Rattus norvegicus Rac family small GTPase 3 (Rac3)

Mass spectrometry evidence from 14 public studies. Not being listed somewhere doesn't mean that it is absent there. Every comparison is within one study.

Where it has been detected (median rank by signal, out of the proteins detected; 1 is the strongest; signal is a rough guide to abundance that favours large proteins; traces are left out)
- INS-1E cells	rank 320 of 10000 (1 study)
- cortical neurons	rank 1200 of 4700 (1 study)
- cerebrospinal fluid	rank 640 of 990 (1 study)
- hippocampus	rank 2200 of 8000 (3 studies, 880 to 4200)
- nucleus accumbens	rank 2100 of 5900 (2 studies, 1800 to 2400)
- medial amygdala	rank 2100 of 4500 (1 study)
- cultured neuronal cells	rank 4300 of 6300 (1 study)
- frontal cortex	rank 4700 of 6700 (1 study)

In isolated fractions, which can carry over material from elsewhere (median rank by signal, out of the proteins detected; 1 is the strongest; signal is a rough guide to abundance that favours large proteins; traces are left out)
- INS-1E cells, cytoplasm	rank 180 of 6800 (1 study)
- brain, synaptic vesicles	rank 300 of 2300 (2 studies, 120 to 490)
- INS-1E cells, nucleus	rank 2000 of 9300 (1 study)
- INS-1E cells, membranes	rank 2300 of 9300 (1 study)

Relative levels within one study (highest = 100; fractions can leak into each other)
- fractions of INS-1E cells: cytoplasm 100, whole 41, nucleus 6, membranes 4

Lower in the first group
- rat INS-1E insulinoma cells | thapsigargin 200 nM (24 h) vs untreated | 1.5× (n=2)

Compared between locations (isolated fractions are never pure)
- Rattus norvegicus INS-1E cells | cytoplasm vs total lysate | 1.7× higher (n=3)
- Rattus norvegicus INS-1E cells | membrane fraction vs total lysate | 13× lower (n=3)
- Rattus norvegicus INS-1E cells | nucleus vs total lysate | 7.7× lower (n=3)